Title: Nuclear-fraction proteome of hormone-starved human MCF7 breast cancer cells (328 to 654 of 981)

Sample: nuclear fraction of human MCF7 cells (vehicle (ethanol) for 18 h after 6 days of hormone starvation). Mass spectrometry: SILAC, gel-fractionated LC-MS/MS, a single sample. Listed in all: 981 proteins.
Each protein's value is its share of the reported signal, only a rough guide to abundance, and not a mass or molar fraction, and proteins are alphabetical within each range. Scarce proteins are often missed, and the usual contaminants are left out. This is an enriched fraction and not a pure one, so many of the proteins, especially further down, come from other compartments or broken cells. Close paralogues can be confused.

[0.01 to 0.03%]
* AARS1	usual location: cytoplasm and nucleus
* ACAD9	usual location: mitochondrion
* ACAT1	usual location: mitochondrion
* ACP1	usual location: cytoplasm
* ACTL6A	usual location: nucleus
* ACTN1	usual location: cytoplasm and cytoskeleton
* ACTR2	usual location: cytoplasm and cytoskeleton
* AGK	usual location: mitochondrion
* AGR3	usual location: endoplasmic reticulum
* ALDH18A1	usual location: mitochondrion
* ALDH3A2	usual location: microsome membrane and endoplasmic reticulum
* ALDH5A1	usual location: mitochondrion
* ANP32A/ANP32D/ANP32CP	usual location: nucleus and cytoplasm
* ANP32B	usual location: nucleus and cytoplasm
* AP1B1	usual location: Golgi and cytoplasmic vesicle
* APRT	usual location: cytoplasm
* ARCN1	usual location: cytoplasm and Golgi
* ARF1/ARF3	usual location: Golgi and synapse
* ARF4	usual location: Golgi and membrane
* ARHGDIA	usual location: cytoplasm
* ARPC2	usual location: cytoplasm and cytoskeleton
* ATAD3A/ATAD3B/ATAD3C	usual location: mitochondrion
* ATP1A1	usual location: cell membrane and basolateral cell membrane
* ATP5MK	usual location: mitochondrion
* ATP5PD	usual location: mitochondrion
* BASP1	usual location: cell membrane and cell projection
* BUB3	usual location: nucleus and chromosome
* C1QBP	usual location: mitochondrion and nucleus
* CACYBP	usual location: nucleus and cytoplasm
* CALM3/CALM2/CALM1	usual location: cytoplasm and cytoskeleton
* CAND1	usual location: cytoplasm and nucleus
* CAPN1	usual location: cytoplasm and cell membrane
* CAPNS1	usual location: cytoplasm and cell membrane
* CAPZA1	usual location: cytoplasm and cytoskeleton
* CAPZB	usual location: cytoplasm and cytoskeleton
* CCDC47	usual location: endoplasmic reticulum and rough endoplasmic reticulum membrane
* CCT2	usual location: cytoplasm
* CCT4	usual location: cytoplasm and melanosome
* CCT6A/CCT6B	usual location: cytoplasm
* CCT8	usual location: cytoplasm and cytoskeleton
* CDC37	usual location: cytoplasm
* CDK1/CDK2/CDK3	usual location: nucleus and cytoplasm
* CKAP4	usual location: endoplasmic reticulum and cell membrane
* CLIC1	usual location: nucleus and cytoplasm
* COPB1	usual location: cytoplasm and Golgi
* COX5B	usual location: mitochondrion
* CPSF6	usual location: nucleus and nucleoplasm
* CRABP2	usual location: cytoplasm and endoplasmic reticulum
* CSE1L	usual location: cytoplasm and nucleus
* CYB5R1	usual location: membrane
* CYB5R3	usual location: endoplasmic reticulum and mitochondrion
* CYC1	usual location: mitochondrion
* CYCS	usual location: mitochondrion
* DARS2	usual location: mitochondrion
* DDX1	usual location: nucleus and cytoplasm
* DDX23	usual location: nucleus and chromosome
* DDX3X/DDX3Y	usual location: cell membrane and nucleus
* DDX42	usual location: cytoplasm and nucleus
* DHRS4/DHRS4L1	usual location: peroxisome and nucleus
* DHRS7	usual location: endoplasmic reticulum
* DLAT	usual location: mitochondrion
* DPM1	usual location: endoplasmic reticulum
* DPP3	usual location: cytoplasm and cytosol
* EEF1B2
* EFTUD2	usual location: nucleus
* EIF5A/EIF5AL1	usual location: cytoplasm and nucleus
* ELOB	usual location: nucleus
* EMC2	usual location: endoplasmic reticulum
* EMD	usual location: nucleus
* ERGIC1	usual location: endoplasmic reticulum and Golgi
* ERLIN2/ERLIN1	usual location: endoplasmic reticulum
* ERO1A	usual location: endoplasmic reticulum and Golgi
* ESYT1	usual location: endoplasmic reticulum and cell membrane
* ETF1	usual location: cytoplasm
* ETFA	usual location: mitochondrion
* FAF2	usual location: cytoplasm and lipid droplet
* FAM136A
* FARSB	usual location: cytoplasm
* FBP1
* FKBP4	usual location: cytoplasm and cytosol
* GNA13	usual location: cell membrane and melanosome
* GNB1
* GSN	usual location: cytoplasm and cytoskeleton
* GSTK1	usual location: peroxisome
* GTF2I	usual location: cytoplasm and nucleus
* GTPBP4	usual location: nucleus and nucleolus
* HARS1	usual location: cytoplasm
* HDAC1	usual location: nucleus
* HDGF	usual location: nucleus and cytoplasm
* HEXA	usual location: lysosome
* HEXB	usual location: lysosome and cytoplasmic vesicle
* HIBADH	usual location: mitochondrion
* HNRNPAB	usual location: nucleus and cytoplasm
* HNRNPDL	usual location: nucleus and cytoplasm
* HSDL2	usual location: peroxisome and mitochondrion
* ISG15	usual location: cytoplasm and secreted
* JUP	usual location: cell junction and adherens junction
* KARS1	usual location: cytoplasm and cytosol
* KPNB1	usual location: cytoplasm and nucleus
* KRR1	usual location: nucleus and nucleolus
* LAMP1	usual location: lysosome and endosome membrane
* LETM1	usual location: mitochondrion
* LGALS1	usual location: secreted and extracellular space
* LMAN2	usual location: endoplasmic reticulum and Golgi
* LONP1	usual location: mitochondrion
* LUC7L2	usual location: nucleus and nucleoplasm
* MAPK3	usual location: cytoplasm and nucleus
* MCCC1	usual location: mitochondrion
* MDH1	usual location: cytoplasm and cytosol
* MRPL49	usual location: mitochondrion
* MT-CO2	usual location: mitochondrion
* MTA2	usual location: nucleus
* MTCH2	usual location: mitochondrion
* MYH14
* MYL12A/MYL12B/MYL9
* MYO1C	usual location: cytoplasm and nucleus
* NACA	usual location: cytoplasm and nucleus
* NAPA	usual location: cell membrane
* NCBP2	usual location: nucleus and cytoplasm
* NDUFA13	usual location: mitochondrion and nucleus
* NDUFV1	usual location: mitochondrion
* NIPSNAP1	usual location: mitochondrion
* NOP58	usual location: nucleus and nucleolus
* NPEPL1
* NPEPPS/NPEPPSL1	usual location: cytoplasm and cytosol
* NUDT21	usual location: nucleus and cytoplasm
* PABPN1	usual location: nucleus and cytoplasm
* PAICS
* PCBP2	usual location: nucleus and cytoplasm
* PCNA	usual location: nucleus
* PDCD6IP	usual location: cytoplasm and cytosol
* PEBP1	usual location: cytoplasm
* PGAM1/PGAM2/PGAM4
* PITRM1	usual location: mitochondrion
* PMPCA	usual location: mitochondrion
* PMPCB	usual location: mitochondrion
* PPA2	usual location: mitochondrion
* PPP1CA	usual location: cytoplasm and nucleus
* PPP2R1A	usual location: cytoplasm and nucleus
* PPP3R1	usual location: cytoplasm and cytosol
* PRDX3	usual location: mitochondrion and cytoplasm
* PRPF19	usual location: nucleus and nucleoplasm
* PRPF8	usual location: nucleus
* PSMA3	usual location: cytoplasm and nucleus
* PSMA4	usual location: cytoplasm and nucleus
* PSMA5	usual location: cytoplasm and nucleus
* PSMA6	usual location: cytoplasm and nucleus
* PSMB1	usual location: cytoplasm and nucleus
* PSMB2	usual location: cytoplasm and nucleus
* PSMC2	usual location: cytoplasm
* PSMD11	usual location: nucleus and cytoplasm
* PSPC1	usual location: nucleus and nucleolus
* PUF60	usual location: nucleus
* PYGB/PYGM
* RAB5C/RAB5B	usual location: cell membrane and early endosome membrane
* RAD23B	usual location: nucleus and cytoplasm
* RALA/RALB	usual location: cell membrane and cleavage furrow
* RALY	usual location: nucleus
* RAP1A/RAP1B/RAP1BL	usual location: cell membrane and cytoplasm
* RARS1	usual location: cytoplasm and cytosol
* RBM39	usual location: nucleus
* RDX	usual location: cell membrane and cytoplasm
* RPL13AP3/RPL13A
* RPL15	usual location: cytoplasm
* RPL18	usual location: cytoplasm and cytosol
* RPL24	usual location: cytoplasm
* RPL26L1/RPL26
* RPL27A	usual location: cytoplasm
* RPL28	usual location: cytoplasm
* RPL7A	usual location: cytoplasm
* RPL8	usual location: cytoplasm
* RPS2	usual location: cytoplasm and nucleus
* RPS20	usual location: cytoplasm
* RPS6	usual location: cytoplasm and nucleus
* RPS8	usual location: cytoplasm and membrane
* RRBP1	usual location: endoplasmic reticulum
* RRS1	usual location: nucleus and nucleolus
* RSL1D1	usual location: nucleus and nucleolus
* RTCB	usual location: nucleus and cytoplasm
* RUVBL1	usual location: nucleus and nucleoplasm
* S100A11	usual location: cytoplasm and nucleus
* SCP2	usual location: peroxisome and cytoplasm
* SDHA	usual location: mitochondrion
* SDHB	usual location: mitochondrion
* SEC61B	usual location: endoplasmic reticulum
* SELENBP1	usual location: nucleus and cytoplasm
* SEPTIN11	usual location: cytoplasm and cytoskeleton
* SEPTIN8	usual location: cytoplasm and cytoskeleton
* SF3A1	usual location: nucleus
* SF3A3	usual location: nucleus
* SF3B1	usual location: nucleus
* SF3B2	usual location: nucleus
* SF3B3	usual location: nucleus
* SLC25A11	usual location: mitochondrion
* SMARCA5	usual location: nucleus and chromosome
* SNRPA	usual location: nucleus
* SNRPE	usual location: cytoplasm and cytosol
* SNU13	usual location: nucleus and nucleolus
* SPTBN1	usual location: cytoplasm and cytoskeleton
* SQOR	usual location: mitochondrion
* SRP68	usual location: cytoplasm and nucleus
* SRPRB	usual location: endoplasmic reticulum
* STMN1	usual location: cytoplasm and cytoskeleton
* SYNGR2	usual location: cytoplasmic vesicle membrane and cytoplasmic vesicle
* TALDO1	usual location: nucleus and cytoplasm
* TARDBP	usual location: nucleus and cytoplasm
* TFRC	usual location: cell membrane and melanosome
* TMED4	usual location: endoplasmic reticulum
* TOMM70	usual location: mitochondrion
* TPM3	usual location: cytoplasm and cytoskeleton
* TPR	usual location: nucleus and nuclear pore complex
* U2AF1/U2AF1L4	usual location: nucleus
* U2AF2	usual location: nucleus
* UBE2V1	usual location: nucleus
* UBTF	usual location: nucleus and nucleolus
* UGGT1	usual location: endoplasmic reticulum
* UQCRFS1/UQCRFS1P1	usual location: mitochondrion
* VDAC3	usual location: mitochondrion and membrane
* VPS35	usual location: cytoplasm and membrane
* ZNF207	usual location: nucleus and chromosome

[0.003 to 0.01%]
* ACLY	usual location: cytoplasm and cytosol
* ANXA3
* ANXA4	usual location: zymogen granule membrane
* AP1G1	usual location: Golgi and cytoplasmic vesicle
* AP2A1	usual location: cell membrane and membrane
* ATP2A2	usual location: endoplasmic reticulum and sarcoplasmic reticulum membrane
* ATP5PB	usual location: mitochondrion
* BCAT2	usual location: mitochondrion
* CBX3	usual location: nucleus
* CCT3	usual location: cytoplasm
* CCT5	usual location: cytoplasm and cytoskeleton
* CCT7	usual location: cytoplasm
* CD2BP2	usual location: cytoplasm and nucleus
* CIRBP	usual location: nucleus and nucleoplasm
* CISD2	usual location: endoplasmic reticulum and mitochondrion
* CLDN3	usual location: cell junction and tight junction
* COPE	usual location: cytoplasm and Golgi
* COPG1	usual location: cytoplasm and Golgi
* CORO1B	usual location: cytoplasm and cytoskeleton
* CPNE3	usual location: nucleus and cytoplasm
* CYB5B	usual location: mitochondrion
* DNAJC9	usual location: nucleus and cytoplasm
* DNM2	usual location: cytoplasm and cytoskeleton
* EBNA1BP2	usual location: nucleus and nucleolus
* EIF2S2	usual location: cytoplasm and cytosol
* EIF2S3/EIF2S3B	usual location: cytoplasm and cytosol
* EIF3E	usual location: cytoplasm and nucleus
* EIF6	usual location: cytoplasm and nucleus
* EWSR1	usual location: nucleus and cytoplasm
* FLOT1	usual location: cell membrane and endosome
* FUBP3	usual location: nucleus
* G3BP1	usual location: cytoplasm and cytosol
* GAA	usual location: lysosome
* GDI1	usual location: cytoplasm and Golgi
* GET3	usual location: cytoplasm and endoplasmic reticulum
* GLA	usual location: lysosome
* GLB1	usual location: lysosome and cytoplasm
* GLO1
* GNAI2	usual location: cytoplasm and cytoskeleton
* GSTM3	usual location: cytoplasm
* HDGFL3	usual location: nucleus
* HSPA4	usual location: cytoplasm
* IDH3B	usual location: mitochondrion
* IQGAP1	usual location: cell membrane and nucleus
* LAP3	usual location: cytoplasm
* MCM2	usual location: nucleus and chromosome
* MCM3	usual location: nucleus and chromosome
* MCM4	usual location: nucleus and chromosome
* MCM6	usual location: nucleus and chromosome
* MESD	usual location: endoplasmic reticulum
* MMAB	usual location: mitochondrion
* MOGS	usual location: endoplasmic reticulum
* MRPL12	usual location: mitochondrion
* MRPS22	usual location: mitochondrion
* MRPS34	usual location: mitochondrion
* MSH2	usual location: nucleus and chromosome
* MYDGF	usual location: secreted and endoplasmic reticulum
* NCBP1	usual location: nucleus and cytoplasm
* NDUFA10	usual location: mitochondrion
* NDUFB10	usual location: mitochondrion
* NOP2	usual location: nucleus and nucleolus
* NSDHL	usual location: endoplasmic reticulum and lipid droplet
* NUCB1	usual location: Golgi and cytoplasm
* OPA1	usual location: mitochondrion
* OTUB1	usual location: cytoplasm
* PCBP1	usual location: nucleus and cytoplasm
* PDHB	usual location: mitochondrion
* PGRMC2	usual location: membrane and nucleus
* PLOD3	usual location: rough endoplasmic reticulum and endoplasmic reticulum
* PMM2	usual location: cytoplasm
* PPL	usual location: cell junction and desmosome
* PRPF31	usual location: nucleus and cajal body
* PRPF40A	usual location: nucleus
* PSMB6	usual location: cytoplasm and nucleus
* PSMD4
* PSME2
* RAB18	usual location: endoplasmic reticulum and Golgi
* RAB2A/RAB2B	usual location: endoplasmic reticulum and melanosome
* RANBP1
* RBBP7	usual location: nucleus
* RBM14	usual location: nucleus and nucleolus
* RBM4/RBM4B	usual location: nucleus and nucleolus
* RBM8A	usual location: nucleus and cytoplasm
* RPL11	usual location: nucleus and nucleolus
* RPL19	usual location: cytoplasm
* RPL36	usual location: cytoplasm and cytosol
* RPS11	usual location: cytoplasm and nucleus
* SEC11A	usual location: endoplasmic reticulum
* SLC25A6/SLC25A4	usual location: mitochondrion and membrane
* SLIRP	usual location: mitochondrion and nucleus
* SMARCE1	usual location: nucleus
* SNRNP200	usual location: nucleus
* SRP72	usual location: cytoplasm and endoplasmic reticulum
* SRSF10/SRSF12	usual location: nucleus and cytoplasm
* STOML2	usual location: cell membrane and mitochondrion
* SUPT16H	usual location: nucleus and chromosome
* TFAM	usual location: mitochondrion
* TMED10	usual location: endoplasmic reticulum and Golgi
* TMEM43	usual location: endoplasmic reticulum and nucleus
* TOMM40	usual location: mitochondrion
* TPM2	usual location: cytoplasm and cytoskeleton
* TRA2A	usual location: nucleus
* TSFM	usual location: mitochondrion
* UFL1	usual location: endoplasmic reticulum and cytoplasm
* UQCRB	usual location: mitochondrion
* XPO1	usual location: cytoplasm and nucleus
* YBX1	usual location: cytoplasm and nucleus